# Protein abundance in untreated mouse Pfa1 fibroblasts (1 to 225 of 4064)

Pfa1 is an immortalized mouse fibroblast line commonly used in ferroptosis research. These wild-type cells were grown with liproxstatin-1, an antioxidant that blocks ferroptosis. Proteins were acid-precipitated on the dish and free cysteines capped with N-ethylmaleimide before whole-proteome analysis.

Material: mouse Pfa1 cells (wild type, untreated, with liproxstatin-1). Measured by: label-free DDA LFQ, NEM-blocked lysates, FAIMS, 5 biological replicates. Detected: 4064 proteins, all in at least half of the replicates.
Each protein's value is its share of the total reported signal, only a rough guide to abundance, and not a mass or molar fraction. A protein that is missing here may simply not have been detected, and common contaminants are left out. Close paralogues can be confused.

| Rank | Symbol | Protein | Amount (%) |
| --- | --- | --- | --- |
| 1 | H3c2/H3c1 | Histone H3.2 | 3.3 |
| 2 | Eef1a1 | Elongation factor 1-alpha 1 | 3.2 |
| 3 | Actg1 | Actin, cytoplasmic 2 | 3.2 |
| 4 | Vim | Vimentin | 2.4 |
| 5 | H2bc7/H2bc3/Hist1h2bp/… | Histone H2B type 1-F/J/L | 2 |
| 6 | H4c1 | Histone H4 | 1.5 |
| 7 | Pkm | Pyruvate kinase PKM | 1.5 |
| 8 | Ppia | Peptidyl-prolyl cis-trans isomerase A | 1.3 |
| 9 | Hist1h2af/H2aj/H2ac15/… | Histone H2A type 1-F | 1.3 |
| 10 | Gapdh | Glyceraldehyde-3-phosphate dehydrogenase | 1.2 |
| 11 | Actc1/Acta2/Actg2/… | Actin, alpha cardiac muscle 1 | 1.2 |
| 12 | Hsp90ab1 | Heat shock protein HSP 90-beta | 1.2 |
| 13 | H2ax | Histone H2AX | 1.1 |
| 14 | Eno1 | Alpha-enolase | 0.99 |
| 15 | Hspa8 | Heat shock cognate 71 kDa protein | 0.9 |
| 16 | Npm1 | Nucleophosmin | 0.9 |
| 17 | Pgk1 | Phosphoglycerate kinase 1 | 0.88 |
| 18 | Nme2 | Nucleoside diphosphate kinase B | 0.77 |
| 19 | Hspd1 | 60 kDa heat shock protein, mitochondrial | 0.72 |
| 20 | H1-4 | Histone H1.4 | 0.71 |
| 21 | Eef2 | Elongation factor 2 | 0.66 |
| 22 | Tuba1a/Tuba3a | Tubulin alpha-1A chain | 0.57 |
| 23 | Ldha | L-lactate dehydrogenase A chain | 0.54 |
| 24 | Tpt1 | Translationally-controlled tumor protein | 0.52 |
| 25 | Ywhae | 14-3-3 protein epsilon | 0.49 |
| 26 | Ran | GTP-binding nuclear protein Ran | 0.47 |
| 27 | Tubb5 | Tubulin beta-5 chain | 0.44 |
| 28 | Set | Protein SET | 0.4 |
| 29 | Rps27a | Ubiquitin-ribosomal protein eS31 fusion protein | 0.38 |
| 30 | Ncl | Nucleolin | 0.37 |
| 31 | Rps11 | Small ribosomal subunit protein uS17 | 0.37 |
| 32 | H1-5 | Histone H1.5 | 0.36 |
| 33 | Slc25a4 | ADP/ATP translocase 1 | 0.32 |
| 34 | Tubb4b/Tubb4a | Tubulin beta-4B chain | 0.32 |
| 35 | Rpl7a | Large ribosomal subunit protein eL8 | 0.32 |
| 36 | Anxa2 | Annexin A2 | 0.32 |
| 37 | Eif4a1 | Eukaryotic initiation factor 4A-I | 0.29 |
| 38 | Ywhaz | 14-3-3 protein zeta/delta | 0.29 |
| 39 | Rpl9 | Large ribosomal subunit protein uL6 | 0.29 |
| 40 | Hsp90aa1 | Heat shock protein HSP 90-alpha | 0.27 |
| 41 | Rps16 | Small ribosomal subunit protein uS9 | 0.26 |
| 42 | Rps15a | Small ribosomal subunit protein uS8 | 0.26 |
| 43 | Hspa5 | Endoplasmic reticulum chaperone BiP | 0.26 |
| 44 | Aldoa | Fructose-bisphosphate aldolase A | 0.26 |
| 45 | Rpsa | Small ribosomal subunit protein uS2 | 0.25 |
| 46 | Pfn1 | Profilin-1 | 0.25 |
| 47 | Rpl6 | Large ribosomal subunit protein eL6 | 0.25 |
| 48 | Arhgdia | Rho GDP-dissociation inhibitor 1 | 0.25 |
| 49 | Eif3d | Eukaryotic translation initiation factor 3 subunit D | 0.25 |
| 50 | Canx | Calnexin | 0.25 |
| 51 | Rps12 | Small ribosomal subunit protein eS12 | 0.25 |
| 52 | Atp5f1a | ATP synthase F(1) complex subunit alpha, mitochondrial | 0.25 |
| 53 | Tcp1 | T-complex protein 1 subunit alpha | 0.25 |
| 54 | H1-3 | Histone H1.3 | 0.24 |
| 55 | S100a6 | Protein S100-A6 | 0.24 |
| 56 | Cfl1 | Cofilin-1 | 0.24 |
| 57 | Rpl13 | Large ribosomal subunit protein eL13 | 0.24 |
| 58 | Hspe1 | 10 kDa heat shock protein, mitochondrial | 0.23 |
| 59 | Rpl35 | Large ribosomal subunit protein uL29 | 0.23 |
| 60 | Prdx1 | Peroxiredoxin-1 | 0.23 |
| 61 | Eif3b | Eukaryotic translation initiation factor 3 subunit B | 0.23 |
| 62 | Lgals1 | Galectin-1 | 0.23 |
| 63 | Rpl4 | Large ribosomal subunit protein uL4 | 0.22 |
| 64 | Rps3a | Small ribosomal subunit protein eS1 | 0.22 |
| 65 | Tpi1 | Triosephosphate isomerase | 0.22 |
| 66 | Hnrnpa2b1 | Heterogeneous nuclear ribonucleoproteins A2/B1 | 0.22 |
| 67 | Hnrnpa3 | Heterogeneous nuclear ribonucleoprotein A3 | 0.22 |
| 68 | Ahnak | AHNAK nucleoprotein | 0.22 |
| 69 | Rpl18 | Large ribosomal subunit protein eL18 | 0.22 |
| 70 | S100a10 | Protein S100-A10 | 0.22 |
| 71 | Rpl31 | Large ribosomal subunit protein eL31 | 0.21 |
| 72 | Atp5f1b | ATP synthase F(1) complex catalytic subunit beta, mitochondrial | 0.21 |
| 73 | Hnrnpf | Heterogeneous nuclear ribonucleoprotein F | 0.21 |
| 74 | Kpnb1 | Importin subunit beta-1 | 0.21 |
| 75 | Calm3/Calm2/Calm1 | Calmodulin-3 | 0.21 |
| 76 | Rack1 | Small ribosomal subunit protein RACK1 | 0.2 |
| 77 | Tkt | Transketolase | 0.2 |
| 78 | Rpl10a | Large ribosomal subunit protein uL1 | 0.2 |
| 79 | Rps7 | Small ribosomal subunit protein eS7 | 0.2 |
| 80 | Rps20 | Small ribosomal subunit protein uS10 | 0.2 |
| 81 | Phgdh | D-3-phosphoglycerate dehydrogenase | 0.19 |
| 82 | Vcp | Transitional endoplasmic reticulum ATPase | 0.19 |
| 83 | Hnrnpk | Heterogeneous nuclear ribonucleoprotein K | 0.19 |
| 84 | Rpl3 | Large ribosomal subunit protein uL3 | 0.19 |
| 85 | Rps3 | Small ribosomal subunit protein uS3 | 0.19 |
| 86 | Btf3 | Transcription factor BTF3 | 0.19 |
| 87 | Flna | Filamin-A | 0.19 |
| 88 | Rpl27 | Large ribosomal subunit protein eL27 | 0.18 |
| 89 | Serpinh1 | Serpin H1 | 0.18 |
| 90 | Eif5a | Eukaryotic translation initiation factor 5A-1 | 0.18 |
| 91 | Esd | S-formylglutathione hydrolase | 0.18 |
| 92 | Akr1b1 | Aldo-keto reductase family 1 member B1 | 0.18 |
| 93 | Pa2g4 | Proliferation-associated protein 2G4 | 0.18 |
| 94 | Rplp0 | Large ribosomal subunit protein uL10 | 0.18 |
| 95 | Mdh2 | Malate dehydrogenase, mitochondrial | 0.18 |
| 96 | Pdia3 | Protein disulfide-isomerase A3 | 0.18 |
| 97 | Rpl27a | Large ribosomal subunit protein uL15 | 0.17 |
| 98 | Lrrc59 | Leucine-rich repeat-containing protein 59 | 0.17 |
| 99 | Rpl7 | Large ribosomal subunit protein uL30 | 0.17 |
| 100 | Rps25 | Small ribosomal subunit protein eS25 | 0.17 |
| 101 | Cct6a | T-complex protein 1 subunit zeta | 0.17 |
| 102 | Myh9 | Myosin-9 | 0.17 |
| 103 | Ptbp1 | Polypyrimidine tract-binding protein 1 | 0.17 |
| 104 | Cct4 | T-complex protein 1 subunit delta | 0.17 |
| 105 | Sod1 | Superoxide dismutase [Cu-Zn] | 0.17 |
| 106 | Aars1 | Alanine--tRNA ligase, cytoplasmic | 0.17 |
| 107 | Hnrnph1 | Heterogeneous nuclear ribonucleoprotein H | 0.17 |
| 108 | Cse1l | Exportin-2 | 0.17 |
| 109 | Cct3 | T-complex protein 1 subunit gamma | 0.16 |
| 110 | Rpl23a | Large ribosomal subunit protein uL23 | 0.16 |
| 111 | Eef1d | Elongation factor 1-delta | 0.16 |
| 112 | Hnrnpu | Heterogeneous nuclear ribonucleoprotein U | 0.16 |
| 113 | Hsph1 | Heat shock protein 105 kDa | 0.16 |
| 114 | Serbp1 | SERPINE1 mRNA-binding protein 1 | 0.16 |
| 115 | Mybbp1a | Myb-binding protein 1A | 0.16 |
| 116 | Rps2 | Small ribosomal subunit protein uS5 | 0.16 |
| 117 | Rplp2 | Large ribosomal subunit protein P2 | 0.16 |
| 118 | Rps4x | Small ribosomal subunit protein eS4 | 0.16 |
| 119 | Pgam1 | Phosphoglycerate mutase 1 | 0.16 |
| 120 | Cct5 | T-complex protein 1 subunit epsilon | 0.16 |
| 121 | Rps28 | Small ribosomal subunit protein eS28 | 0.16 |
| 122 | C1qbp | Complement component 1 Q subcomponent-binding protein, mitochondrial | 0.16 |
| 123 | Rps17 | Small ribosomal subunit protein eS17 | 0.15 |
| 124 | P4hb | Protein disulfide-isomerase | 0.15 |
| 125 | Pabpc1 | Polyadenylate-binding protein 1 | 0.15 |
| 126 | Prdx2 | Peroxiredoxin-2 | 0.15 |
| 127 | Cct8 | T-complex protein 1 subunit theta | 0.15 |
| 128 | Rpl14 | Large ribosomal subunit protein eL14 | 0.15 |
| 129 | Rpl5 | Large ribosomal subunit protein uL18 | 0.15 |
| 130 | Rpl12 | Large ribosomal subunit protein uL11 | 0.15 |
| 131 | Tpm1 | Tropomyosin 1, alpha | 0.15 |
| 132 | Rpl13a | Large ribosomal subunit protein uL13 | 0.14 |
| 133 | Cct2 | T-complex protein 1 subunit beta | 0.14 |
| 134 | Sumo2 | Small ubiquitin-related modifier 2 | 0.14 |
| 135 | Hint1 | Adenosine 5'-monophosphoramidase HINT1 | 0.14 |
| 136 | Msn | Moesin | 0.14 |
| 137 | Vdac1 | Non-selective voltage-gated ion channel VDAC1 | 0.14 |
| 138 | Ybx1 | Y-box-binding protein 1 | 0.14 |
| 139 | Slc25a5 | ADP/ATP translocase 2 | 0.14 |
| 140 | Hnrnpa1 | Heterogeneous nuclear ribonucleoprotein A1 | 0.13 |
| 141 | Rps8 | Small ribosomal subunit protein eS8 | 0.13 |
| 142 | Basp1 | Brain acid soluble protein 1 | 0.13 |
| 143 | Hspa9 | Stress-70 protein, mitochondrial | 0.13 |
| 144 | Fasn | Fatty acid synthase | 0.13 |
| 145 | Lmna | Prelamin-A/C | 0.13 |
| 146 | Srsf3 | Serine/arginine-rich splicing factor 3 | 0.13 |
| 147 | Rps14 | Small ribosomal subunit protein uS11 | 0.13 |
| 148 | Pebp1 | Phosphatidylethanolamine-binding protein 1 | 0.12 |
| 149 | Eef1b | Elongation factor 1-beta | 0.12 |
| 150 | Eif4h | Eukaryotic translation initiation factor 4H | 0.12 |
| 151 | Kiaa1671 | Uncharacterized protein KIAA1671 | 0.12 |
| 152 | Ywhaq | 14-3-3 protein theta | 0.12 |
| 153 | Acly | ATP-citrate synthase | 0.12 |
| 154 | Oxct1 | Succinyl-CoA:3-ketoacid coenzyme A transferase 1, mitochondrial | 0.12 |
| 155 | Actn1 | Alpha-actinin-1 | 0.12 |
| 156 | Rps6 | Small ribosomal subunit protein eS6 | 0.12 |
| 157 | Atp5f1d | ATP synthase F(1) complex subunit delta, mitochondrial | 0.11 |
| 158 | Vcl | Vinculin | 0.11 |
| 159 | Hsp90b1 | Endoplasmin | 0.11 |
| 160 | Fscn1 | Fascin | 0.11 |
| 161 | Calr | Calreticulin | 0.11 |
| 162 | Myl6 | Myosin light polypeptide 6 | 0.11 |
| 163 | Rpl15 | Large ribosomal subunit protein eL15 | 0.11 |
| 164 | Slc25a3 | Solute carrier family 25 member 3 | 0.11 |
| 165 | Anp32b | Acidic leucine-rich nuclear phosphoprotein 32 family member B | 0.11 |
| 166 | Cct7 | T-complex protein 1 subunit eta | 0.11 |
| 167 | Rpl17 | Large ribosomal subunit protein uL22 | 0.11 |
| 168 | Rpl24 | Large ribosomal subunit protein eL24 | 0.11 |
| 169 | Txn | Thioredoxin | 0.11 |
| 170 | Phb1 | Prohibitin 1 | 0.11 |
| 171 | Nap1l1 | Nucleosome assembly protein 1-like 1 | 0.11 |
| 172 | Eef1g | Elongation factor 1-gamma | 0.11 |
| 173 | Hspa4 | Heat shock 70 kDa protein 4 | 0.11 |
| 174 | Rps18 | Small ribosomal subunit protein uS13 | 0.1 |
| 175 | Shmt2 | Serine hydroxymethyltransferase, mitochondrial | 0.1 |
| 176 | Elavl1 | ELAV-like protein 1 | 0.1 |
| 177 | Rpl11 | Large ribosomal subunit protein uL5 | 0.1 |
| 178 | Sfpq | Splicing factor, proline- and glutamine-rich | 0.1 |
| 179 | Rps9 | Small ribosomal subunit protein uS4 | 0.1 |
| 180 | Rps13 | Small ribosomal subunit protein uS15 | 0.1 |
| 181 | Mtap | S-methyl-5'-thioadenosine phosphorylase | 0.1 |
| 182 | Fkbp1a | Peptidyl-prolyl cis-trans isomerase FKBP1A | 0.099 |
| 183 | Cast | Calpastatin | 0.098 |
| 184 | Ppp2r1a | Serine/threonine-protein phosphatase 2A 65 kDa regulatory subunit A alpha isoform | 0.097 |
| 185 | Ddx21 | Nucleolar RNA helicase 2 | 0.097 |
| 186 | Ddx3x/D1Pas1 | ATP-dependent RNA helicase DDX3X | 0.097 |
| 187 | Rpl18a | Large ribosomal subunit protein eL20 | 0.097 |
| 188 | Prdx4 | Peroxiredoxin-4 | 0.096 |
| 189 | Hsd17b12 | Very-long-chain 3-oxoacyl-CoA reductase | 0.096 |
| 190 | Cap1 | Adenylyl cyclase-associated protein 1 | 0.095 |
| 191 | Naca | Nascent polypeptide-associated complex subunit alpha, muscle-specific form | 0.095 |
| 192 | Rpl34 | Large ribosomal subunit protein eL34 | 0.095 |
| 193 | Cltc | Clathrin heavy chain 1 | 0.095 |
| 194 | Vars1 | Valine--tRNA ligase | 0.094 |
| 195 | Rps21 | Small ribosomal subunit protein eS21 | 0.092 |
| 196 | Plec | Plectin | 0.092 |
| 197 | Ddx5 | Probable ATP-dependent RNA helicase DDX5 | 0.091 |
| 198 | Rps19 | Small ribosomal subunit protein eS19 | 0.09 |
| 199 | Mif | Macrophage migration inhibitory factor | 0.09 |
| 200 | Rpl22 | Large ribosomal subunit protein eL22 | 0.09 |
| 201 | Ola1 | Obg-like ATPase 1 | 0.089 |
| 202 | Ranbp1 | Ran-specific GTPase-activating protein | 0.089 |
| 203 | Uba1 | Ubiquitin-like modifier-activating enzyme 1 | 0.089 |
| 204 | Prdx6 | Peroxiredoxin-6 | 0.089 |
| 205 | Phb2 | Prohibitin-2 | 0.087 |
| 206 | Rps23 | Small ribosomal subunit protein uS12 | 0.087 |
| 207 | Fus | RNA-binding protein FUS | 0.086 |
| 208 | Rbmxl1 | RNA binding motif protein, X-linked-like-1 | 0.086 |
| 209 | Ddx39a | ATP-dependent RNA helicase DDX39A | 0.085 |
| 210 | Rtn4 | Reticulon-4 | 0.085 |
| 211 | Rpl8 | Large ribosomal subunit protein uL2 | 0.085 |
| 212 | Fkbp4 | Peptidyl-prolyl cis-trans isomerase FKBP4 | 0.084 |
| 213 | Clta | Clathrin light chain A | 0.084 |
| 214 | Srsf7 | Serine/arginine-rich splicing factor 7 | 0.084 |
| 215 | Cad | Multifunctional protein CAD | 0.084 |
| 216 | Atp5c1 | ATP synthase subunit gamma | 0.083 |
| 217 | Eif2s1 | Eukaryotic translation initiation factor 2 subunit 1 | 0.083 |
| 218 | Stip1 | Stress-induced-phosphoprotein 1 | 0.082 |
| 219 | Mcm3 | DNA replication licensing factor MCM3 | 0.08 |
| 220 | Ube2n | Ubiquitin-conjugating enzyme E2 N | 0.079 |
| 221 | Psmd2 | 26S proteasome non-ATPase regulatory subunit 2 | 0.079 |
| 222 | Hist2h2aa1/H2ac20 | Histone H2A type 2-A | 0.079 |
| 223 | Rhoa | Transforming protein RhoA | 0.079 |
| 224 | Got2 | Aspartate aminotransferase, mitochondrial | 0.078 |
| 225 | Ahcy | Adenosylhomocysteinase | 0.078 |

Histones, elongation factors, actins, vimentin, glycolytic enzymes and chaperones dominate, as expected for a whole-cell lysate of proliferating fibroblasts.